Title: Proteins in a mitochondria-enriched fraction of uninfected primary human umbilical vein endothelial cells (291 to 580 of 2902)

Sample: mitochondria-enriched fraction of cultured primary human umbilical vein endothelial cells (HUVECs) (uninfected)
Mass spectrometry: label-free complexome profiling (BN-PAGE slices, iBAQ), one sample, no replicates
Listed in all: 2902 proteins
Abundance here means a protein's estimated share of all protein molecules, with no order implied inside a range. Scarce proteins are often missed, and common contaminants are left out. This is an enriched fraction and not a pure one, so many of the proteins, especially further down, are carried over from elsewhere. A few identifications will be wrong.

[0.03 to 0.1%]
ACAD9, Complex I assembly factor ACAD9, mitochondrial [Q9H845] — usual location: mitochondrion
ACADM, Medium-chain specific acyl-CoA dehydrogenase, mitochondrial [P11310] — usual location: mitochondrion
ACTR2, Actin-related protein 2 [P61160] — usual location: cytoplasm and cytoskeleton
ACTR3, Actin-related protein 3 [P61158] — usual location: cytoplasm and cytoskeleton
AGK, Acylglycerol kinase, mitochondrial [Q53H12] — usual location: mitochondrion
AHCY, Adenosylhomocysteinase [P23526] — usual location: cytoplasm and melanosome
AHNAK, Neuroblast differentiation-associated protein AHNAK [Q09666] — usual location: nucleus
AIFM1, Apoptosis-inducing factor 1, mitochondrial [O95831] — usual location: mitochondrion and cytoplasm
ALDH1B1, Aldehyde dehydrogenase X, mitochondrial [P30837] — usual location: mitochondrion
ALYREF, THO complex subunit 4 [Q86V81] — usual location: nucleus and cytoplasm
ANXA4, Annexin A4 [P09525] — usual location: zymogen granule membrane
ARPC2, Actin-related protein 2/3 complex subunit 2 [O15144] — usual location: cytoplasm and cytoskeleton
ARPC5, Actin-related protein 2/3 complex subunit 5 [O15511] — usual location: cytoplasm and cytoskeleton
ATL3, Atlastin-3 [Q6DD88] — usual location: endoplasmic reticulum
BASP1, Brain acid soluble protein 1 [P80723] — usual location: cell membrane and cell projection
BCS1L, Mitochondrial chaperone BCS1 [Q9Y276] — usual location: mitochondrion
CALU, Calumenin [O43852] — usual location: endoplasmic reticulum and Golgi
CAP1, Adenylyl cyclase-associated protein 1 [Q01518] — usual location: cell membrane
CAPNS1, Calpain small subunit 1 [P04632] — usual location: cytoplasm and cell membrane
CAPRIN1, Caprin-1 [Q14444] — usual location: cytoplasm and cytoplasmic ribonucleoprotein granule
CAPZA1, F-actin-capping protein subunit alpha-1 [P52907] — usual location: cytoplasm and cytoskeleton
CAT, Catalase [P04040] — usual location: peroxisome
CAVIN2, Caveolae-associated protein 2 [O95810] — usual location: cytoplasm and cytosol
CCT2, T-complex protein 1 subunit beta [P78371] — usual location: cytoplasm
CCT3, T-complex protein 1 subunit gamma [P49368] — usual location: cytoplasm
CCT4, T-complex protein 1 subunit delta [P50991] — usual location: cytoplasm and melanosome
CCT5, T-complex protein 1 subunit epsilon [P48643] — usual location: cytoplasm and cytoskeleton
CCT6A, T-complex protein 1 subunit zeta [P40227] — usual location: cytoplasm
CD81, CD81 antigen [P60033] — usual location: cell membrane and basolateral cell membrane
CHMP6, Charged multivesicular body protein 6 [Q96FZ7] — usual location: endomembrane system and endosome membrane
CISD1, CDGSH iron-sulfur domain-containing protein 1 [Q9NZ45] — usual location: mitochondrion
CLDN5, Claudin-5 [O00501] — usual location: cell junction and tight junction
CLIC1, Chloride intracellular channel protein 1 [O00299] — usual location: nucleus and cytoplasm
CLPP, ATP-dependent Clp protease proteolytic subunit, mitochondrial [Q16740] — usual location: mitochondrion
CLTC, Clathrin heavy chain 1 [Q00610] — usual location: cytoplasmic vesicle membrane and membrane
COMT, Catechol O-methyltransferase [P21964] — usual location: cytoplasm and cell membrane
CTNNA1, Catenin alpha-1 [P35221] — usual location: cytoplasm and cytoskeleton
CTSB, Cathepsin B [P07858] — usual location: lysosome and melanosome
CTSD, Cathepsin D [P07339] — usual location: lysosome and melanosome
DBN1, Drebrin [Q16643] — usual location: cytoplasm and cell projection
DDX39B, Spliceosome RNA helicase DDX39B [Q13838] — usual location: nucleus and cytoplasm
DEFA3/DEFA1, Neutrophil defensin 3 [P59666] — usual location: secreted
DHCR7, 7-dehydrocholesterol reductase [Q9UBM7] — usual location: endoplasmic reticulum
DLST, Dihydrolipoyllysine-residue succinyltransferase component of 2-oxoglutarate dehydrogenase complex, mitochondrial [P36957] — usual location: mitochondrion and nucleus
DNAJC5, DnaJ homolog subfamily C member 5 [Q9H3Z4] — usual location: cytoplasm and cytosol
DPM1, Dolichol-phosphate mannosyltransferase subunit 1 [O60762] — usual location: endoplasmic reticulum
EEF1G, Elongation factor 1-gamma [P26641]
ERO1A, ERO1-like protein alpha [Q96HE7] — usual location: endoplasmic reticulum and Golgi
ETFDH, Electron transfer flavoprotein-ubiquinone oxidoreductase, mitochondrial [Q16134] — usual location: mitochondrion
F11R, Junctional adhesion molecule A [Q9Y624] — usual location: cell junction and tight junction
FABP5, Fatty acid-binding protein 5 [Q01469] — usual location: cytoplasm and nucleus
FAM162A, Protein FAM162A [Q96A26] — usual location: mitochondrion
FAU, Ubiquitin-like FUBI-ribosomal protein eS30 fusion protein [P62861] — usual location: cytoplasm and nucleus
FDPS, Farnesyl pyrophosphate synthase [P14324] — usual location: cytoplasm
FIS1, Mitochondrial fission 1 protein [Q9Y3D6] — usual location: mitochondrion and peroxisome
GDI2, Rab GDP dissociation inhibitor beta [P50395] — usual location: cytoplasm and membrane
GNA11, Guanine nucleotide-binding protein subunit alpha-11 [P29992] — usual location: cell membrane and cytoplasm
GNAQ, Guanine nucleotide-binding protein G(q) subunit alpha [P50148] — usual location: cell membrane and Golgi
GPD2, Glycerol-3-phosphate dehydrogenase, mitochondrial [P43304] — usual location: mitochondrion
GSTK1, Glutathione S-transferase kappa 1 [Q9Y2Q3] — usual location: peroxisome
GSTP1, Glutathione S-transferase P [P09211] — usual location: cytoplasm and mitochondrion
HACD3, Very-long-chain (3R)-3-hydroxyacyl-CoA dehydratase 3 [Q9P035] — usual location: endoplasmic reticulum
HIBADH, 3-hydroxyisobutyrate dehydrogenase, mitochondrial [P31937] — usual location: mitochondrion
HLA-A, HLA class I histocompatibility antigen, A alpha chain [P04439] — usual location: cell membrane and endoplasmic reticulum
HMOX1, Heme oxygenase 1 [P09601] — usual location: endoplasmic reticulum
HMOX2, Heme oxygenase 2 [P30519] — usual location: microsome membrane and endoplasmic reticulum
HNRNPA3, Heterogeneous nuclear ribonucleoprotein A3 [P51991] — usual location: nucleus
HNRNPAB, Heterogeneous nuclear ribonucleoprotein A/B [Q99729] — usual location: nucleus and cytoplasm
HNRNPC, Heterogeneous nuclear ribonucleoprotein C [B4DY08]
HNRNPL, Heterogeneous nuclear ribonucleoprotein L [P14866] — usual location: nucleus and nucleoplasm
IARS2, Isoleucine--tRNA ligase, mitochondrial [Q9NSE4] — usual location: mitochondrion
IDH3A, Isocitrate dehydrogenase [NAD] subunit alpha, mitochondrial [P50213] — usual location: mitochondrion
ILF3, Interleukin enhancer-binding factor 3 [Q12906] — usual location: nucleus and nucleolus
ITGA6, Integrin alpha-6 [P23229] — usual location: cell membrane
IVD, Isovaleryl-CoA dehydrogenase, mitochondrial [P26440] — usual location: mitochondrion
LAP3, Cytosol aminopeptidase [P28838] — usual location: cytoplasm
LBR, Delta(14)-sterol reductase LBR [Q14739] — usual location: nucleus and endoplasmic reticulum
LETM1, Mitochondrial proton/calcium exchanger protein [O95202] — usual location: mitochondrion
LMAN1, Protein ERGIC-53 [P49257] — usual location: endoplasmic reticulum and Golgi
LMAN2, Vesicular integral-membrane protein VIP36 [Q12907] — usual location: endoplasmic reticulum and Golgi
LONP1, Lon protease homolog, mitochondrial [P36776] — usual location: mitochondrion
LRRC59, Leucine-rich repeat-containing protein 59 [Q96AG4] — usual location: microsome membrane and endoplasmic reticulum
MAGT1, Dolichyl-diphosphooligosaccharide--protein glycosyltransferase subunit MAGT1 [Q9H0U3] — usual location: cell membrane and endoplasmic reticulum
MDH1, Malate dehydrogenase, cytoplasmic [P40925] — usual location: cytoplasm and cytosol
ME2, NAD-dependent malic enzyme, mitochondrial [P23368] — usual location: mitochondrion
MGARP, Protein MGARP [Q8TDB4] — usual location: mitochondrion
MPDU1, Mannose-P-dolichol utilization defect 1 protein [O75352] — usual location: membrane
MRPL15, Large ribosomal subunit protein uL15m [Q9P015] — usual location: mitochondrion
MRPL18, Large ribosomal subunit protein uL18m [Q9H0U6] — usual location: mitochondrion
MRPL2, Large ribosomal subunit protein uL2m [Q5T653] — usual location: mitochondrion
MRPL22, Large ribosomal subunit protein uL22m [Q9NWU5] — usual location: mitochondrion
MRPL51, Large ribosomal subunit protein mL51 [Q4U2R6] — usual location: mitochondrion
MRPL9, Large ribosomal subunit protein bL9m [Q9BYD2] — usual location: mitochondrion
MRPS25, Small ribosomal subunit protein mS25 [P82663] — usual location: mitochondrion
MYL6, Myosin light polypeptide 6 [P60660]
NAPA, Alpha-soluble NSF attachment protein [P54920] — usual location: cell membrane
NCEH1, Neutral cholesterol ester hydrolase 1 [Q6PIU2] — usual location: cell membrane and microsome
NDUFA10, NADH dehydrogenase [ubiquinone] 1 alpha subcomplex subunit 10, mitochondrial [O95299] — usual location: mitochondrion
NDUFA11, NADH dehydrogenase [ubiquinone] 1 alpha subcomplex subunit 11 [Q86Y39] — usual location: mitochondrion
NDUFA12, NADH dehydrogenase [ubiquinone] 1 alpha subcomplex subunit 12 [Q9UI09] — usual location: mitochondrion
NDUFA6, NADH dehydrogenase [ubiquinone] 1 alpha subcomplex subunit 6 [P56556] — usual location: mitochondrion
NDUFA7, NADH dehydrogenase [ubiquinone] 1 alpha subcomplex subunit 7 [O95182] — usual location: mitochondrion
NDUFB10, NADH dehydrogenase [ubiquinone] 1 beta subcomplex subunit 10 [O96000] — usual location: mitochondrion
NDUFB3, NADH dehydrogenase [ubiquinone] 1 beta subcomplex subunit 3 [O43676] — usual location: mitochondrion
NDUFB4, NADH dehydrogenase [ubiquinone] 1 beta subcomplex subunit 4 [O95168] — usual location: mitochondrion
NDUFS2, NADH dehydrogenase [ubiquinone] iron-sulfur protein 2, mitochondrial [O75306] — usual location: mitochondrion
NDUFS3, NADH dehydrogenase [ubiquinone] iron-sulfur protein 3, mitochondrial [O75489] — usual location: mitochondrion
NDUFS4, NADH dehydrogenase [ubiquinone] iron-sulfur protein 4, mitochondrial [O43181] — usual location: mitochondrion
NDUFS5, NADH dehydrogenase [ubiquinone] iron-sulfur protein 5 [O43920] — usual location: mitochondrion
NDUFV1, NADH dehydrogenase [ubiquinone] flavoprotein 1, mitochondrial [P49821] — usual location: mitochondrion
NDUFV2, NADH dehydrogenase [ubiquinone] flavoprotein 2, mitochondrial [P19404] — usual location: mitochondrion
NES, Nestin [P48681]
NME2, Nucleoside diphosphate kinase B [P22392] — usual location: cytoplasm and cell projection
NRAS, GTPase NRas [P01111] — usual location: cell membrane and Golgi
NUCB1, Nucleobindin-1 [Q02818] — usual location: Golgi and cytoplasm
OCIAD1, OCIA domain-containing protein 1 [Q9NX40] — usual location: endosome
OGDH, 2-oxoglutarate dehydrogenase complex component E1 [Q02218] — usual location: mitochondrion and nucleus
OXA1L, Mitochondrial inner membrane protein OXA1L [Q15070] — usual location: mitochondrion
OXCT1, Succinyl-CoA:3-ketoacid coenzyme A transferase 1, mitochondrial [P55809] — usual location: mitochondrion
P3H1, Prolyl 3-hydroxylase 1 [Q32P28] — usual location: endoplasmic reticulum and secreted
PABPC1, Polyadenylate-binding protein 1 [P11940] — usual location: cytoplasm and stress granule
PCBP2/PCBP3, Poly(rC)-binding protein 2 [Q15366] — usual location: nucleus and cytoplasm
PCYOX1, Prenylcysteine oxidase 1 [Q9UHG3] — usual location: lysosome
PDHA1, Pyruvate dehydrogenase E1 component subunit alpha, somatic form, mitochondrial [P08559] — usual location: mitochondrion
PDHB, Pyruvate dehydrogenase E1 component subunit beta, mitochondrial [P11177] — usual location: mitochondrion
PGAM1/PGAM2, Phosphoglycerate mutase 1 [P18669]
PGAM5, Serine/threonine-protein phosphatase PGAM5, mitochondrial [Q96HS1] — usual location: mitochondrion
PGK1, Phosphoglycerate kinase 1 [P00558] — usual location: cytoplasm and cytosol
PMPCA, Mitochondrial-processing peptidase subunit alpha [Q10713] — usual location: mitochondrion
PMPCB, Mitochondrial-processing peptidase subunit beta [O75439] — usual location: mitochondrion
PRDX2, Peroxiredoxin-2 [P32119] — usual location: cytoplasm
PRDX5, Peroxiredoxin-5, mitochondrial [P30044] — usual location: mitochondrion and cytoplasm
PRKCSH, Glucosidase 2 subunit beta [P14314] — usual location: endoplasmic reticulum
PRMT1, Protein arginine N-methyltransferase 1 [Q99873] — usual location: nucleus and nucleoplasm
PSMA1, Proteasome subunit alpha type-1 [P25786] — usual location: cytoplasm and nucleus
PSMA2, Proteasome subunit alpha type-2 [P25787] — usual location: cytoplasm and nucleus
PSMA4, Proteasome subunit alpha type-4 [P25789] — usual location: cytoplasm and nucleus
PSMA5, Proteasome subunit alpha type-5 [P28066] — usual location: cytoplasm and nucleus
PSMA6, Proteasome subunit alpha type-6 [P60900] — usual location: cytoplasm and nucleus
PSMA7, Proteasome subunit alpha type-7 [O14818] — usual location: cytoplasm and nucleus
PSMB2, Proteasome subunit beta type-2 [P49721] — usual location: cytoplasm and nucleus
PSMB3, Proteasome subunit beta type-3 [P49720] — usual location: cytoplasm and nucleus
PSMB4, Proteasome subunit beta type-4 [P28070] — usual location: cytoplasm and nucleus
PSMB6, Proteasome subunit beta type-6 [P28072] — usual location: cytoplasm and nucleus
PTRH2, Peptidyl-tRNA hydrolase 2, mitochondrial [Q9Y3E5] — usual location: mitochondrion
RAB2A, Ras-related protein Rab-2A [P61019] — usual location: endoplasmic reticulum and melanosome
RAB43, Ras-related protein Rab-43 [Q86YS6] — usual location: cytoplasmic vesicle and phagosome
RAB6A, Ras-related protein Rab-6A [P20340] — usual location: Golgi and cytoplasmic vesicle
RALB, Ras-related protein Ral-B [P11234] — usual location: cell membrane and midbody
RAN, GTP-binding nuclear protein Ran [P62826] — usual location: nucleus and cytoplasm
RDH11, Retinol dehydrogenase 11 [Q8TC12] — usual location: endoplasmic reticulum
RPL10, Large ribosomal subunit protein uL16 [P27635] — usual location: cytoplasm
RPL11, Large ribosomal subunit protein uL5 [P62913] — usual location: nucleus and nucleolus
RPL12, Large ribosomal subunit protein uL11 [P30050] — usual location: cytoplasm
RPL18A, Large ribosomal subunit protein eL20 [Q02543] — usual location: cytoplasm
RPL23, Large ribosomal subunit protein uL14 [P62829] — usual location: cytoplasm
RPL24, Large ribosomal subunit protein eL24 [P83731] — usual location: cytoplasm
RPL27A, Large ribosomal subunit protein uL15 [P46776] — usual location: cytoplasm
RPL29, Large ribosomal subunit protein eL29 [P47914] — usual location: cytoplasm
RPL3, Large ribosomal subunit protein uL3 [P39023] — usual location: nucleus and nucleolus
RPL30, Large ribosomal subunit protein eL30 [P62888] — usual location: cytoplasm
RPL32, Large ribosomal subunit protein eL32 [P62910] — usual location: cytoplasm
RPL36, Large ribosomal subunit protein eL36 [Q9Y3U8] — usual location: cytoplasm and cytosol
RPLP0/RPLP0P6, Large ribosomal subunit protein uL10 [P05388] — usual location: nucleus and cytoplasm
RPS21, Small ribosomal subunit protein eS21 [P63220] — usual location: cytoplasm and cytosol
RPS23, Small ribosomal subunit protein uS12 [P62266] — usual location: cytoplasm and cytosol
RPS5, Small ribosomal subunit protein uS7 [P46782] — usual location: cytoplasm and nucleus
RTN4, Reticulon-4 [Q9NQC3] — usual location: endoplasmic reticulum and cell membrane
S100A16, Protein S100-A16 [Q96FQ6] — usual location: nucleus and nucleolus
SCCPDH, Saccharopine dehydrogenase-like oxidoreductase [Q8NBX0]
SDHB, Succinate dehydrogenase [ubiquinone] iron-sulfur subunit, mitochondrial [P21912] — usual location: mitochondrion
SEC11A, Signal peptidase complex catalytic subunit SEC11A [P67812] — usual location: endoplasmic reticulum
SEC22B, Vesicle-trafficking protein SEC22b [O75396] — usual location: endoplasmic reticulum and Golgi
SIGMAR1, Sigma non-opioid intracellular receptor 1 [Q99720] — usual location: nucleus and cytoplasmic vesicle
SLC16A1, Monocarboxylate transporter 1 [P53985] — usual location: cell membrane and basolateral cell membrane
SLC25A1, Tricarboxylate transport protein, mitochondrial [P53007] — usual location: mitochondrion
SLC25A12, Electrogenic aspartate/glutamate antiporter SLC25A12, mitochondrial [O75746] — usual location: mitochondrion
SLC25A24, Mitochondrial adenyl nucleotide antiporter SLC25A24 [Q6NUK1] — usual location: mitochondrion
SLC35A4, SLC35A4 upstream open reading frame protein [L0R6Q1] — usual location: mitochondrion
SND1, Staphylococcal nuclease domain-containing protein 1 [Q7KZF4] — usual location: cytoplasm and nucleus
SNRPD1, Small nuclear ribonucleoprotein Sm D1 [P62314] — usual location: cytoplasm and cytosol
SNRPD3, Small nuclear ribonucleoprotein Sm D3 [P62318] — usual location: cytoplasm and cytosol
SPCS2, Signal peptidase complex subunit 2 [Q15005] — usual location: endoplasmic reticulum
SQOR, Sulfide:quinone oxidoreductase, mitochondrial [Q9Y6N5] — usual location: mitochondrion
SRP14, Signal recognition particle 14 kDa protein [P37108] — usual location: cytoplasm
SRPRB, Signal recognition particle receptor subunit beta [Q9Y5M8] — usual location: endoplasmic reticulum
SRSF3, Serine/arginine-rich splicing factor 3 [P84103] — usual location: nucleus and cytoplasm
SSB, Lupus La protein [P05455] — usual location: nucleus
STIP1, Stress-induced-phosphoprotein 1 [P31948] — usual location: cytoplasm and nucleus
STT3A, Dolichyl-diphosphooligosaccharide--protein glycosyltransferase subunit STT3A [P46977] — usual location: endoplasmic reticulum
SUCLA2, Succinate--CoA ligase [ADP-forming] subunit beta, mitochondrial [Q9P2R7] — usual location: mitochondrion
SUCLG1, Succinate--CoA ligase [ADP/GDP-forming] subunit alpha, mitochondrial [P53597] — usual location: mitochondrion
SUCLG2, Succinate--CoA ligase [GDP-forming] subunit beta, mitochondrial [Q96I99] — usual location: mitochondrion
TAGLN2, Transgelin-2 [P37802]
TALDO1, Transaldolase [P37837] — usual location: nucleus and cytoplasm
TCP1, T-complex protein 1 subunit alpha [P17987] — usual location: cytoplasm and cytosol
TIMM50, Mitochondrial import inner membrane translocase subunit TIM50 [Q3ZCQ8] — usual location: mitochondrion and nucleus
TM9SF2, Transmembrane 9 superfamily member 2 [Q99805] — usual location: endosome membrane and Golgi
TMED2, Transmembrane emp24 domain-containing protein 2 [Q15363] — usual location: cytoplasmic vesicle membrane and cytoplasmic vesicle
TMED7, Transmembrane emp24 domain-containing protein 7 [Q9Y3B3] — usual location: endoplasmic reticulum and Golgi
TMEM33, Transmembrane protein 33 [P57088] — usual location: endoplasmic reticulum and melanosome
TMX3, Protein disulfide-isomerase TMX3 [Q96JJ7] — usual location: endoplasmic reticulum
TNFSF4, Tumor necrosis factor ligand superfamily member 4 [P23510] — usual location: membrane
TOMM70, Mitochondrial import receptor subunit TOM70 [O94826] — usual location: mitochondrion
TPI1, Triosephosphate isomerase [P60174] — usual location: cytoplasm
TSPAN6, Tetraspanin-6 [O43657] — usual location: membrane
TST, Thiosulfate sulfurtransferase [Q16762] — usual location: mitochondrion
UBA1, Ubiquitin-like modifier-activating enzyme 1 [P22314] — usual location: cytoplasm and mitochondrion
UQCRB, Cytochrome b-c1 complex subunit 7 [P14927] — usual location: mitochondrion
UQCRH, Cytochrome b-c1 complex subunit 6, mitochondrial [P07919] — usual location: mitochondrion
VCL, Vinculin [P18206] — usual location: cell membrane and cell junction
VMA21, Vacuolar ATPase assembly integral membrane protein VMA21 [Q3ZAQ7] — usual location: endoplasmic reticulum and cytoplasmic vesicle
XRCC5, X-ray repair cross-complementing protein 5 [P13010] — usual location: nucleus and nucleolus
YWHAQ, 14-3-3 protein theta [P27348] — usual location: cytoplasm

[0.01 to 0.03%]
ACADSB, Short/branched chain specific acyl-CoA dehydrogenase, mitochondrial [P45954] — usual location: mitochondrion
ACADVL, Very long-chain specific acyl-CoA dehydrogenase, mitochondrial [P49748] — usual location: mitochondrion
ACOT13, Acyl-coenzyme A thioesterase 13 [Q9NPJ3] — usual location: cytoplasm and cytosol
ACOT9, Acyl-coenzyme A thioesterase 9, mitochondrial [Q9Y305] — usual location: mitochondrion
ACSL4, Long-chain-fatty-acid--CoA ligase 4 [O60488] — usual location: mitochondrion and peroxisome
ACTN1, Alpha-actinin-1 [P12814] — usual location: cytoplasm and cytoskeleton
ARF4, ADP-ribosylation factor 4 [P18085] — usual location: Golgi and membrane
ARPC3, Actin-related protein 2/3 complex subunit 3 [O15145] — usual location: cytoplasm and cytoskeleton
ATP2B4, Plasma membrane calcium-transporting ATPase 4 [P23634] — usual location: cell membrane and cell projection
ATP6V1G1, V-type proton ATPase subunit G 1 [O75348] — usual location: apical cell membrane
B4DLN1, Mitochondrial dicarboxylate carrier
CAPZB, F-actin-capping protein subunit beta [P47756] — usual location: cytoplasm and cytoskeleton
CCT7, T-complex protein 1 subunit eta [Q99832] — usual location: cytoplasm
CD109, CD109 antigen [Q6YHK3] — usual location: cell membrane
CD276, CD276 antigen [Q5ZPR3] — usual location: membrane
COA3, Cytochrome c oxidase assembly factor 3 homolog, mitochondrial [Q9Y2R0] — usual location: mitochondrion
COX20, Cytochrome c oxidase assembly protein COX20, mitochondrial [Q5RI15] — usual location: mitochondrion
CSRP1, Cysteine and glycine-rich protein 1 [P21291] — usual location: nucleus
CTSZ, Cathepsin Z [Q9UBR2] — usual location: lysosome
CYB5A, Cytochrome b5 [P00167] — usual location: endoplasmic reticulum and microsome membrane
DHX9, ATP-dependent RNA helicase A [Q08211] — usual location: nucleus and nucleoplasm
EEF1D, Elongation factor 1-delta [P29692] — usual location: nucleus
ERP44, Endoplasmic reticulum resident protein 44 [Q9BS26] — usual location: endoplasmic reticulum
ETHE1, Persulfide dioxygenase ETHE1, mitochondrial [O95571] — usual location: cytoplasm and nucleus
FSCN1, Fascin [Q16658] — usual location: cytoplasm and cytosol
GOLT1B, Vesicle transport protein GOT1B [Q9Y3E0] — usual location: Golgi
GRSF1, G-rich sequence factor 1 [Q12849] — usual location: mitochondrion and cytoplasm
HM13, Signal peptide peptidase [Q8TCT9] — usual location: endoplasmic reticulum and membrane
HMGA1, High mobility group protein HMG-I/HMG-Y [P17096] — usual location: nucleus and chromosome
HNRNPA0, Heterogeneous nuclear ribonucleoprotein A0 [Q13151] — usual location: nucleus
KGD4, Alpha-ketoglutarate dehydrogenase component 4 [P82909] — usual location: mitochondrion
KPNB1, Importin subunit beta-1 [Q14974] — usual location: cytoplasm and nucleus
MLEC, Malectin [Q14165] — usual location: endoplasmic reticulum
MRPL1, Large ribosomal subunit protein uL1m [Q9BYD6] — usual location: mitochondrion
MRPL11, Large ribosomal subunit protein uL11m [Q9Y3B7] — usual location: mitochondrion
MRPL40, Large ribosomal subunit protein mL40 [Q9NQ50] — usual location: mitochondrion
MRPL50, Large ribosomal subunit protein mL50 [Q8N5N7] — usual location: mitochondrion
MRPS21, Small ribosomal subunit protein bS21m [P82921] — usual location: mitochondrion
MRPS22, Small ribosomal subunit protein mS22 [P82650] — usual location: mitochondrion
MYADM, Myeloid-associated differentiation marker [Q96S97] — usual location: membrane
NCLN, BOS complex subunit NCLN [Q969V3] — usual location: endoplasmic reticulum
NDUFA3, NADH dehydrogenase [ubiquinone] 1 alpha subcomplex subunit 3 [O95167] — usual location: mitochondrion
NDUFAF2, NADH dehydrogenase [ubiquinone] 1 alpha subcomplex assembly factor 2 [Q8N183] — usual location: mitochondrion
NSDHL, Sterol-4-alpha-carboxylate 3-dehydrogenase, decarboxylating [Q15738] — usual location: endoplasmic reticulum and lipid droplet
PAICS, Bifunctional phosphoribosylaminoimidazole carboxylase/phosphoribosylaminoimidazole succinocarboxamide synthetase [P22234]
PGD, 6-phosphogluconate dehydrogenase, decarboxylating [P52209] — usual location: cytoplasm
PLEC, Plectin [Q15149] — usual location: cytoplasm and cytoskeleton
PLOD2, Procollagen-lysine,2-oxoglutarate 5-dioxygenase 2 [E7ETU9]
PLS3, Plastin-3 [P13797] — usual location: cytoplasm
PSMB5, Proteasome subunit beta type-5 [P28074] — usual location: cytoplasm and nucleus
PSMD11, 26S proteasome non-ATPase regulatory subunit 11 [O00231] — usual location: nucleus and cytoplasm
RAB14, Ras-related protein Rab-14 [P61106] — usual location: recycling endosome and early endosome membrane
RHOG, Rho-related GTP-binding protein RhoG [P84095] — usual location: cell membrane
RPL19, Large ribosomal subunit protein eL19 [P84098] — usual location: cytoplasm
RPS27, Small ribosomal subunit protein eS27 [P42677] — usual location: cytoplasm and nucleus
RRBP1, Ribosome-binding protein 1 [Q9P2E9] — usual location: endoplasmic reticulum
SEC61G, Protein transport protein Sec61 subunit gamma [P60059] — usual location: endoplasmic reticulum
SLC16A3, Monocarboxylate transporter 4 [O15427] — usual location: cell membrane and basolateral cell membrane
SPCS1, Signal peptidase complex subunit 1 [Q9Y6A9] — usual location: endoplasmic reticulum
SPTLC1, Serine palmitoyltransferase 1 [O15269] — usual location: endoplasmic reticulum
SRSF1, Serine/arginine-rich splicing factor 1 [Q07955] — usual location: cytoplasm and nucleus
SRSF6, Serine/arginine-rich splicing factor 6 [Q13247] — usual location: nucleus
ST13/ST13P4/ST13P5, Hsc70-interacting protein [P50502] — usual location: cytoplasm
SUB1, Activated RNA polymerase II transcriptional coactivator p15 [P53999] — usual location: nucleus
TECR, Very-long-chain enoyl-CoA reductase [Q9NZ01] — usual location: endoplasmic reticulum
TLN1, Talin-1 [Q9Y490] — usual location: cell projection and ruffle membrane
TMEM14C, Transmembrane protein 14C [Q9P0S9] — usual location: mitochondrion
TMEM165, Putative divalent cation/proton antiporter TMEM165 [Q9HC07] — usual location: Golgi
TMEM205, Transmembrane protein 205 [Q6UW68] — usual location: membrane
TMEM43, Transmembrane protein 43 [Q9BTV4] — usual location: endoplasmic reticulum and nucleus
TOMM5, Mitochondrial import receptor subunit TOM5 homolog [Q8N4H5] — usual location: mitochondrion
TPP1, Tripeptidyl-peptidase 1 [O14773] — usual location: lysosome and melanosome
UGGT1, UDP-glucose:glycoprotein glucosyltransferase 1 [Q9NYU2] — usual location: endoplasmic reticulum
WDR1, WD repeat-containing protein 1 [O75083] — usual location: cytoplasm and cytoskeleton
YWHAB, 14-3-3 protein beta/alpha [P31946] — usual location: cytoplasm and melanosome
ZMPSTE24, CAAX prenyl protease 1 homolog [O75844] — usual location: endoplasmic reticulum and nucleus